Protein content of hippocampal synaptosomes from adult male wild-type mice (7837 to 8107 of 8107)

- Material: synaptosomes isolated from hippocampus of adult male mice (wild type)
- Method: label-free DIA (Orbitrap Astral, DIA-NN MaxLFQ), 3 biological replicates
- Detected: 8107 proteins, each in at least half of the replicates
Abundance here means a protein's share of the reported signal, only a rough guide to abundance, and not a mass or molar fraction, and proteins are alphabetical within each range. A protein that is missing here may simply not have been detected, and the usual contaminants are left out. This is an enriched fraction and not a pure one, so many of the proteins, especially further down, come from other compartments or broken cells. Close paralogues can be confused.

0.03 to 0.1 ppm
Abcc10; Abcd4; Accs; Ankdd1a; Arhgap22; Arl13b; Arl4c; Armcx1; Arsk; B4galt7; Baiap2l1; Blzf1; Bmpr1b; Cabp7; Casp8; Ccnk; Cda; Chd8.
Chrm2; Cibar1; Coil; Crhr1; Cyp4f15; Dcbld2; Ddo; Ddx39a; Dipk1a; Dnajc21; Dpf2; Dtx1; Dus2; Dusp22; Dync2i1; Ecm1; Eif1ad; Eif4e3.
Emsy; Enpep; Extl1; Faap100; Fam135a; Fam3a; Fam76a; Fam78b; Fam89b; Fhl3; Fstl4; Fstl5; Fyttd1; Gbp3; Gbp5; Gorab; Gpr176; Gpr62.
Grtp1; Hcfc2; Hs6st1; Ift20; Ints10; Ints5; Jpt1; Kctd14; Klhdc10; Ldb3; Lix1; Lpl; Masp1; Mcm6; Med1; Mex3c; Mgat5b; Micall2.
Msl1; Mthfr; Myo10; Myo1g; Naa16; Naa80; Nbr1; Ncf2; Ndst3/Ndst4; Nhlrc1; Nipal4; Nol11; Nr2c2; Nsmce3; P2rx4; P2ry13; Pacrg; Palld.
Pcdhb12; Pcdhb9; Pcdhga5; Pdlim3; Peg10; Pex2; Pigb; Pik3cg; Pik3ip1; Pla2g4a; Plekhh1; Plekhm1; Pm20d2; Pnma8c; Polb; Ppp2r3a; Ppwd1; Prkdc.
Prrg3; Pxdn; Rab29; Rab43; Rab5if; Rai1; Rasl11b; Rbm24; Rere; Rfc1; Rhobtb3; Ripk2; Rnasel; Rnf146; Ror1; Rpgrip1l; Samd10; Saysd1.
Secisbp2; Sgk3; Sh3bp5; Sh3d19; Slc22a8; Slc38a9; Slc45a4; Slco1a4; Spg11; Spry3; Stard13; Steap2; Steep1; Supt3; Sys1; Tbc1d8; Tbp; Tbxas1.
Tcp11l2; Tctn2; Terf2ip; Tgfbi; Tmem120b; Tmem176b; Tmem266; Tmtc1; Tox4; Trim23; Trmt44; Trub2; Txndc11; Ube2j2; Vav2; Vill; Vps13b; Vrk3.
Whrn; Wipf1; Yipf2; Zbtb47; Zc3h7a; Zcchc14; Zdhhc13; Zfp512b; Zhx3; Zkscan1; Znf428.

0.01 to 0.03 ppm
Acox2; Adap2; Adat3; Alas1; Ano4; Bptf; Brix1; C1galt1; Cdc42ep2; Cep104; Chd6; Cib1; Coa6; Ddx59; Dhrsx; Dnajb9; Dock6; Fastkd1; Fbxl8; Fkbp14; Fv4; Ggcx; Gpn2; Gpr161.
Gprin2; Igtp; Il17ra; Ints8; Itga1; Kirrel1; Lrp12; Marf1; Med15; Mgat1; Morc2a; Myo9b; Nalf1; Nav2; Nde1; Nrg2; Ntn3; Nvl; Osmr; Paqr3; Pcdhgc4; Pcnt; Pik3c2b; Pipox.
Poglut2; Ptchd4; Rcc1l; Rfc3; Rsf1; Rwdd3; Slc16a11; Slc16a8; Slc9a9; Smarca1; Synpo2; Tango6; Thoc5; Tmem248; Tnrc6a; Tns2; Trim26; Ttpa; Zbtb7a; Znf704.

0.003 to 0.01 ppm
Aatf; Ar; Arhgap42; Ccn3; Ceacam1; Cgn; Ddx56; Fam219b; Fbxo46; Gng11; Gprasp3.
Klf13; Map3k11; Mlx; Mt1; Npr3; Poc5; Prkd3; Ptgis; Pwwp3a; Slc26a11; Slc29a3.
Tmem117; Tmem44; Tspan31; Ttll11; Ube2e1; Zmat3; Znf668.

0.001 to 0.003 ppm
Mtg2.